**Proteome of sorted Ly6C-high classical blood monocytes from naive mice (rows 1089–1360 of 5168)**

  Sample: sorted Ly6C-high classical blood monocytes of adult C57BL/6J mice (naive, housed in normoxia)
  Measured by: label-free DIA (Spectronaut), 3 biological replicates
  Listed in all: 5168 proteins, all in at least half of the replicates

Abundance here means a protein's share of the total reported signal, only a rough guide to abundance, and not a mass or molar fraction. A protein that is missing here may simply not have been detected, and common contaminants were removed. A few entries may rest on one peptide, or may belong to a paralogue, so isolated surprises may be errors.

1089. Akr1a1, Aldo-keto reductase family 1 member A1 [82 ppm]
1090. Gart, Trifunctional purine biosynthetic protein adenosine-3 [82 ppm]
1091. Ehbp1l1, EH domain-binding protein 1-like protein 1 [82 ppm]
1092. Actr1a, Alpha-centractin [81 ppm]
1093. Gars1, Glycine--tRNA ligase [81 ppm]
1094. Srm, Spermidine synthase [81 ppm]
1095. Decr1, 2,4-dienoyl-CoA reductase [(3E)-enoyl-CoA-producing], mitochondrial [81 ppm]
1096. Dnmt1, DNA (cytosine-5)-methyltransferase 1 [81 ppm]
1097. Atp2b1, Plasma membrane calcium-transporting ATPase 1 [81 ppm]
1098. Psat1, Phosphoserine aminotransferase [81 ppm]
1099. Chchd2, Coiled-coil-helix-coiled-coil-helix domain-containing protein 2 [81 ppm]
1100. Mettl21A, Protein N-lysine methyltransferase METTL21A [81 ppm]
1101. Prmt1, Protein arginine N-methyltransferase 1 [81 ppm]
1102. Clint1, Clathrin interactor 1 [80 ppm]
1103. Eif3j1, Eukaryotic translation initiation factor 3 subunit J-A [80 ppm]
1104. Nras, GTPase NRas [80 ppm]
1105. Tpd52l2, Tumor protein D54 [80 ppm]
1106. Acot7, Cytosolic acyl coenzyme A thioester hydrolase [80 ppm]
1107. Dpp3, Dipeptidyl peptidase 3 [80 ppm]
1108. Lonp1, Lon protease homolog, mitochondrial [80 ppm]
1109. Ptk2b, Protein-tyrosine kinase 2-beta [79 ppm]
1110. Top2b, DNA topoisomerase 2-beta [79 ppm]
1111. Matr3, Matrin-3 [79 ppm]
1112. Gng5, Guanine nucleotide-binding protein G(I)/G(S)/G(O) subunit gamma-5 [79 ppm]
1113. Creg1, Protein CREG1 [79 ppm]
1114. Gng2, Guanine nucleotide-binding protein G(I)/G(S)/G(O) subunit gamma-2 [79 ppm]
1115. Arid1a, AT-rich interactive domain-containing protein 1A [79 ppm]
1116. Nars1, Asparagine--tRNA ligase, cytoplasmic [79 ppm]
1117. Pds5b, Sister chromatid cohesion protein PDS5 homolog B [78 ppm]
1118. Stag2, Cohesin subunit SA-2 [78 ppm]
1119. Lypla1, Acyl-protein thioesterase 1 [78 ppm]
1120. Rab3d, Ras-related protein Rab-3D [78 ppm]
1121. Khdrbs1, KH domain-containing, RNA-binding, signal transduction-associated protein 1 [78 ppm]
1122. Marcks, Myristoylated alanine-rich C-kinase substrate [78 ppm]
1123. Zcchc8, Zinc finger CCHC domain-containing protein 8 [78 ppm]
1124. Ehmt1, Histone-lysine N-methyltransferase EHMT1 [78 ppm]
1125. Nomo1, BOS complex subunit NOMO1 [78 ppm]
1126. Prpf31, U4/U6 small nuclear ribonucleoprotein Prp31 [78 ppm]
1127. Gatd1, Glutamine amidotransferase-like class 1 domain-containing protein 1 [78 ppm]
1128. Cggbp1, CGG triplet repeat-binding protein 1 [78 ppm]
1129. Supt5h, Transcription elongation factor SPT5 [77 ppm]
1130. Nolc1, Nucleolar and coiled-body phosphoprotein 1 [77 ppm]
1131. Polr2a, DNA-directed RNA polymerase II subunit RPB1 [77 ppm]
1132. Fnbp1, Formin-binding protein 1 [77 ppm]
1133. Psmd5, 26S proteasome non-ATPase regulatory subunit 5 [77 ppm]
1134. Glod4, Glyoxalase domain-containing protein 4 [77 ppm]
1135. Sgpl1, Sphingosine-1-phosphate lyase 1 [77 ppm]
1136. Ddx42, ATP-dependent RNA helicase DDX42 [77 ppm]
1137. Get3, ATPase GET3 [77 ppm]
1138. Pcyox1, Prenylcysteine oxidase 1 [77 ppm]
1139. Ahcyl2, Putative adenosylhomocysteinase 3 [77 ppm]
1140. Snx1, Sorting nexin-1 [77 ppm]
1141. Txndc12, Thioredoxin domain-containing protein 12 [76 ppm]
1142. Myo18a, Unconventional myosin-XVIIIa [76 ppm]
1143. Rap1a, Ras-related protein Rap-1A [76 ppm]
1144. Hnrnpll, Heterogeneous nuclear ribonucleoprotein L-like [76 ppm]
1145. Kif5b, Kinesin-1 heavy chain [76 ppm]
1146. Prpf6, Pre-mRNA-processing factor 6 [76 ppm]
1147. Purb, Transcriptional regulator protein Pur-beta [76 ppm]
1148. Fam107b, Protein FAM107B [76 ppm]
1149. Smap2, Stromal membrane-associated protein 2 [76 ppm]
1150. Srp68, Signal recognition particle subunit SRP68 [76 ppm]
1151. Elmo2, Engulfment and cell motility protein 2 [76 ppm]
1152. Plod3, Multifunctional procollagen lysine hydroxylase and glycosyltransferase LH3 [75 ppm]
1153. Sae1, SUMO-activating enzyme subunit 1 [75 ppm]
1154. Ssr3, Translocon-associated protein subunit gamma [75 ppm]
1155. Psip1, PC4 and SFRS1-interacting protein [75 ppm]
1156. Nans, N-acetylneuraminate-9-phosphate synthase [75 ppm]
1157. Rsl1d1, Ribosomal L1 domain-containing protein 1 [75 ppm]
1158. Sash3, SAM and SH3 domain-containing protein 3 [75 ppm]
1159. Tap1, Antigen peptide transporter 1 [75 ppm]
1160. Uqcr10, Cytochrome b-c1 complex subunit 9 [75 ppm]
1161. Luc7l3, Luc7-like protein 3 [75 ppm]
1162. Niban2, Protein Niban 2 [75 ppm]
1163. Lig1, DNA ligase 1 [75 ppm]
1164. Gm2a, Ganglioside GM2 activator [75 ppm]
1165. Capn2, Calpain-2 catalytic subunit [75 ppm]
1166. Mycbp, c-Myc-binding protein [75 ppm]
1167. Pygb, Glycogen phosphorylase, brain form [75 ppm]
1168. Cnpy3, Protein canopy homolog 3 [74 ppm]
1169. Swap70, Switch-associated protein 70 [74 ppm]
1170. Sar1b, Small COPII coat GTPase SAR1B [74 ppm]
1171. Polr2b, DNA-directed RNA polymerase II subunit RPB2 [74 ppm]
1172. Ndufa8, NADH dehydrogenase [ubiquinone] 1 alpha subcomplex subunit 8 [74 ppm]
1173. Acsl1, Long-chain-fatty-acid--CoA ligase 1 [74 ppm]
1174. Timp3, Metalloproteinase inhibitor 3 [74 ppm]
1175. Rab10, Ras-related protein Rab-10 [74 ppm]
1176. Rufy1, RUN and FYVE domain-containing protein 1 [74 ppm]
1177. Ppp1r18, Phostensin [74 ppm]
1178. Trappc10, Trafficking protein particle complex subunit 10 [74 ppm]
1179. Mvp, Major vault protein [74 ppm]
1180. Txndc5, Thioredoxin domain-containing protein 5 [74 ppm]
1181. Sacm1l, Phosphatidylinositol-3-phosphatase SAC1 [74 ppm]
1182. Ubap2l, Ubiquitin-associated protein 2-like [74 ppm]
1183. Suclg1, Succinate--CoA ligase [ADP/GDP-forming] subunit alpha, mitochondrial [74 ppm]
1184. Gsdmd, Gasdermin-D [73 ppm]
1185. Rab21, Ras-related protein Rab-21 [73 ppm]
1186. Ndufs1, NADH-ubiquinone oxidoreductase 75 kDa subunit, mitochondrial [73 ppm]
1187. Rfc2, Replication factor C subunit 2 [73 ppm]
1188. Ikzf1, DNA-binding protein Ikaros [73 ppm]
1189. Cybc1, Cytochrome b-245 chaperone 1 [73 ppm]
1190. Pmm2, Phosphomannomutase 2 [73 ppm]
1191. Poldip3, Polymerase delta-interacting protein 3 [73 ppm]
1192. C3, Complement C3 [73 ppm]
1193. Usp14, Ubiquitin carboxyl-terminal hydrolase 14 [73 ppm]
1194. Sec31a, Protein transport protein Sec31A [73 ppm]
1195. Lrpprc, Leucine-rich PPR motif-containing protein, mitochondrial [73 ppm]
1196. Gtpbp1, GTP-binding protein 1 [73 ppm]
1197. Ap1g1, AP-1 complex subunit gamma-1 [73 ppm]
1198. Cbfb, Core-binding factor subunit beta [73 ppm]
1199. FAM120A, Constitutive coactivator of PPAR-gamma-like protein 1 [73 ppm]
1200. Vps25, Vacuolar protein-sorting-associated protein 25 [73 ppm]
1201. Vamp8, Vesicle-associated membrane protein 8 [72 ppm]
1202. Snrnp40, U5 small nuclear ribonucleoprotein 40 kDa protein [72 ppm]
1203. Fkbp15, FK506-binding protein 15 [72 ppm]
1204. Eif4g2, Eukaryotic translation initiation factor 4 gamma 2 [72 ppm]
1205. Dctn3, Dynactin subunit 3 [72 ppm]
1206. Pfdn2, Prefoldin subunit 2 [72 ppm]
1207. Eml1, Echinoderm microtubule-associated protein-like 1 [72 ppm]
1208. Ola1, Obg-like ATPase 1 [72 ppm]
1209. Vac14, Protein VAC14 homolog [72 ppm]
1210. Sart3, Spliceosome associated factor 3, U4/U6 recycling protein [72 ppm]
1211. Gar1, H/ACA ribonucleoprotein complex subunit 1 [72 ppm]
1212. Spi1, Transcription factor PU.1 [71 ppm]
1213. Sh3bp1, SH3 domain-binding protein 1 [71 ppm]
1214. Mrpl20, Large ribosomal subunit protein bL20m [71 ppm]
1215. Tomm22, Mitochondrial import receptor subunit TOM22 homolog [71 ppm]
1216. Mydgf, Myeloid-derived growth factor [71 ppm]
1217. Flii, Protein flightless-1 homolog [71 ppm]
1218. Fes, Tyrosine-protein kinase Fes/Fps [71 ppm]
1219. Trmt112, Multifunctional methyltransferase subunit TRM112-like protein [71 ppm]
1220. Nucks1, Nuclear ubiquitous casein and cyclin-dependent kinase substrate 1 [71 ppm]
1221. Psmd6, 26S proteasome non-ATPase regulatory subunit 6 [70 ppm]
1222. Sirpa, Tyrosine-protein phosphatase non-receptor type substrate 1 [70 ppm]
1223. Ccar1, Cell division cycle and apoptosis regulator protein 1 [70 ppm]
1224. Plxnb2, Plexin-B2 [70 ppm]
1225. Mars1, Methionine--tRNA ligase, cytoplasmic [70 ppm]
1226. Mapre1, Microtubule-associated protein RP/EB family member 1 [70 ppm]
1227. Abce1, ATP-binding cassette sub-family E member 1 [70 ppm]
1228. Snw1, SNW domain-containing protein 1 [70 ppm]
1229. Uchl5, Ubiquitin carboxyl-terminal hydrolase isozyme L5 [70 ppm]
1230. Hars1, Histidine--tRNA ligase, cytoplasmic [70 ppm]
1231. Ppp1r12a, Protein phosphatase 1 regulatory subunit 12A [70 ppm]
1232. Sord, Sorbitol dehydrogenase [70 ppm]
1233. Psmd2, 26S proteasome non-ATPase regulatory subunit 2 [70 ppm]
1234. Strn, Striatin [70 ppm]
1235. Dctn1, Dynactin subunit 1 [70 ppm]
1236. Eif3e, Eukaryotic translation initiation factor 3 subunit E [70 ppm]
1237. Psmb3, Proteasome subunit beta type-3 [70 ppm]
1238. Vapb, Vesicle-associated membrane protein-associated protein B [69 ppm]
1239. Lrch4, Leucine-rich repeat and calponin homology domain-containing protein 4 [69 ppm]
1240. Ppp3ca, Protein phosphatase 3 catalytic subunit alpha [69 ppm]
1241. Ptpn11, Tyrosine-protein phosphatase non-receptor type 11 [69 ppm]
1242. Ap3b1, AP-3 complex subunit beta-1 [69 ppm]
1243. Plekho2, Pleckstrin homology domain-containing family O member 2 [69 ppm]
1244. Bcat2, Branched-chain-amino-acid aminotransferase, mitochondrial [69 ppm]
1245. Vps4b, Vacuolar protein sorting-associated protein 4B [68 ppm]
1246. Capn1, Calpain-1 catalytic subunit [68 ppm]
1247. Nmral1, NmrA-like family domain-containing protein 1 [68 ppm]
1248. Nt5c, 5'(3')-deoxyribonucleotidase, cytosolic type [68 ppm]
1249. Parvb, Beta-parvin [68 ppm]
1250. H2bc14/H2bc4, Histone H2B type 1-M [68 ppm]
1251. Lars1, Leucine--tRNA ligase, cytoplasmic [68 ppm]
1252. Rad21, Double-strand-break repair protein rad21 homolog [68 ppm]
1253. Gpx4, Phospholipid hydroperoxide glutathione peroxidase GPX4 [68 ppm]
1254. Cdv3, Protein CDV3 [67 ppm]
1255. Dnajc8, DnaJ homolog subfamily C member 8 [67 ppm]
1256. Smarcc2, SWI/SNF complex subunit SMARCC2 [67 ppm]
1257. Vwf, von Willebrand factor [67 ppm]
1258. Rab5b, Ras-related protein Rab-5B [67 ppm]
1259. Cyb5a, Cytochrome b5 [67 ppm]
1260. Tia1, Cytotoxic granule associated RNA binding protein TIA1 [67 ppm]
1261. Dad1, Dolichyl-diphosphooligosaccharide--protein glycosyltransferase subunit DAD1 [67 ppm]
1262. Pcnp, PEST proteolytic signal-containing nuclear protein [67 ppm]
1263. Yy1, Transcriptional repressor protein YY1 [67 ppm]
1264. Son, Protein SON [66 ppm]
1265. Csrp1, Cysteine and glycine-rich protein 1 [66 ppm]
1266. Cox6a1, Cytochrome c oxidase subunit 6A1, mitochondrial [66 ppm]
1267. Atp6v1f, V-type proton ATPase subunit F [66 ppm]
1268. Angptl8, Angiopoietin-like protein 8 [66 ppm]
1269. Limd2, LIM domain-containing protein 2 [66 ppm]
1270. Map4, Microtubule-associated protein 4 [66 ppm]
1271. Gltp, Glycolipid transfer protein [66 ppm]
1272. Mta3, Metastasis-associated protein MTA3 [66 ppm]
1273. Thbs2, Thrombospondin-2 [66 ppm]
1274. Ankrd44, Serine/threonine-protein phosphatase 6 regulatory ankyrin repeat subunit B [66 ppm]
1275. Qars1, Glutamine--tRNA ligase [66 ppm]
1276. Letm1, Mitochondrial proton/calcium exchanger protein [66 ppm]
1277. Rasa3, Ras GTPase-activating protein 3 [65 ppm]
1278. Dpf2, Zinc finger protein ubi-d4 [65 ppm]
1279. Glrx3, Glutaredoxin-3 [65 ppm]
1280. Stat3, Signal transducer and activator of transcription 3 [65 ppm]
1281. Eps15, Epidermal growth factor receptor substrate 15 [65 ppm]
1282. Mbd2, Methyl-CpG-binding domain protein 2 [65 ppm]
1283. Srgn, Serglycin [65 ppm]
1284. Dars2, Aspartate--tRNA ligase, mitochondrial [65 ppm]
1285. Slc25a12, Electrogenic aspartate/glutamate antiporter SLC25A12, mitochondrial [65 ppm]
1286. Irf2bp2, Interferon regulatory factor 2-binding protein 2 [65 ppm]
1287. Hm13, Signal peptide peptidase [65 ppm]
1288. Pnn, Pinin [65 ppm]
1289. Psmd4, 26S proteasome non-ATPase regulatory subunit 4 [65 ppm]
1290. Stim1, Stromal interaction molecule 1 [64 ppm]
1291. Flot1, Flotillin-1 [64 ppm]
1292. Preb, Guanine nucleotide-exchange factor SEC12 [64 ppm]
1293. Mat2b, Methionine adenosyltransferase 2 subunit beta [64 ppm]
1294. Chchd3, MICOS complex subunit Mic19 [64 ppm]
1295. Ddx11, ATP-dependent DNA helicase DDX11 [64 ppm]
1296. Por, NADPH--cytochrome P450 reductase [64 ppm]
1297. Nceh1, Neutral cholesterol ester hydrolase 1 [64 ppm]
1298. Ccr1, C-C chemokine receptor type 1 [64 ppm]
1299. Psmb6, Proteasome subunit beta type-6 [63 ppm]
1300. Tecr, Very-long-chain enoyl-CoA reductase [63 ppm]
1301. Lamtor1, Ragulator complex protein LAMTOR1 [63 ppm]
1302. Uap1l1, UDP-N-acetylhexosamine pyrophosphorylase-like protein 1 [63 ppm]
1303. Aldh4a1, Delta-1-pyrroline-5-carboxylate dehydrogenase, mitochondrial [63 ppm]
1304. Cep55, Centrosomal protein of 55 kDa [63 ppm]
1305. Dnpep, Aspartyl aminopeptidase [63 ppm]
1306. Hnrnph1, Heterogeneous nuclear ribonucleoprotein H [63 ppm]
1307. Arln, Sarcoplasmic/endoplasmic reticulum calcium ATPase regulator ARLN [63 ppm]
1308. Smc2, Structural maintenance of chromosomes protein 2 [63 ppm]
1309. Nucb2, Nucleobindin-2 [63 ppm]
1310. Fbxo22, F-box only protein 22 [63 ppm]
1311. Exosc5, Exosome complex component RRP46 [63 ppm]
1312. Ndufa6, NADH dehydrogenase [ubiquinone] 1 alpha subcomplex subunit 6 [63 ppm]
1313. Card9, Caspase recruitment domain-containing protein 9 [63 ppm]
1314. Atp1b3, Sodium/potassium-transporting ATPase subunit beta-3 [63 ppm]
1315. Alox12, Polyunsaturated fatty acid lipoxygenase ALOX12 [63 ppm]
1316. Nup98, Nuclear pore complex protein Nup98-Nup96 [63 ppm]
1317. Ap2s1, AP-2 complex subunit sigma [62 ppm]
1318. Ap3m1, AP-3 complex subunit mu-1 [62 ppm]
1319. Lsm6, U6 snRNA-associated Sm-like protein LSm6 [62 ppm]
1320. Ptrh2, Peptidyl-tRNA hydrolase 2, mitochondrial [62 ppm]
1321. Arrb1, Beta-arrestin-1 [62 ppm]
1322. Sec22b, Vesicle-trafficking protein SEC22b [62 ppm]
1323. Kif2a, Kinesin-like protein KIF2A [62 ppm]
1324. Nutf2, Nuclear transport factor 2 [62 ppm]
1325. Arl8a, ADP-ribosylation factor-like protein 8A [62 ppm]
1326. Gatd3, Glutamine amidotransferase-like class 1 domain-containing protein 3, mitochondrial [62 ppm]
1327. Arhgef6, Rho guanine nucleotide exchange factor 6 [62 ppm]
1328. Ppif, Peptidyl-prolyl cis-trans isomerase F, mitochondrial [62 ppm]
1329. Casp3, Caspase-3 [62 ppm]
1330. Arhgef37, Rho guanine nucleotide exchange factor 37 [62 ppm]
1331. Nup62, Nuclear pore glycoprotein p62 [62 ppm]
1332. Spcs1, Signal peptidase complex subunit 1 [61 ppm]
1333. Nol12, Nucleolar protein 12 [61 ppm]
1334. Ipo5, Importin-5 [61 ppm]
1335. Dcps, m7GpppX diphosphatase [61 ppm]
1336. Umps, Uridine 5'-monophosphate synthase [61 ppm]
1337. Anxa4, Annexin A4 [61 ppm]
1338. Celf2, CUGBP Elav-like family member 2 [61 ppm]
1339. Ikbkb, Inhibitor of nuclear factor kappa-B kinase subunit beta [61 ppm]
1340. Eml2, Echinoderm microtubule-associated protein-like 2 [61 ppm]
1341. Usp39, Ubiquitin carboxyl-terminal hydrolase 39 [61 ppm]
1342. Ptpn2, Tyrosine-protein phosphatase non-receptor type 2 [61 ppm]
1343. Dnaja1, DnaJ homolog subfamily A member 1 [61 ppm]
1344. Csde1, Cold shock domain-containing protein E1 [61 ppm]
1345. Calu, Calumenin [61 ppm]
1346. Polr2e, DNA-directed RNA polymerases I, II, and III subunit RPABC1 [61 ppm]
1347. Pstpip1, Proline-serine-threonine phosphatase-interacting protein 1 [61 ppm]
1348. Hkdc1, Hexokinase HKDC1 [61 ppm]
1349. Ugdh, UDP-glucose 6-dehydrogenase [60 ppm]
1350. Snx27, Sorting nexin-27 [60 ppm]
1351. Sec23b, Protein transport protein Sec23B [60 ppm]
1352. Cnot1, CCR4-NOT transcription complex subunit 1 [60 ppm]
1353. Aldob, Fructose-bisphosphate aldolase B [60 ppm]
1354. Rps29, Small ribosomal subunit protein uS14 [60 ppm]
1355. Rangap1, Ran GTPase-activating protein 1 [60 ppm]
1356. Sin3a, Paired amphipathic helix protein Sin3a [60 ppm]
1357. Tns3, Tensin-3 [60 ppm]
1358. Rras, Ras-related protein R-Ras [60 ppm]
1359. Irf5, Interferon regulatory factor 5 [60 ppm]
1360. Yars1, Tyrosine--tRNA ligase, cytoplasmic [60 ppm]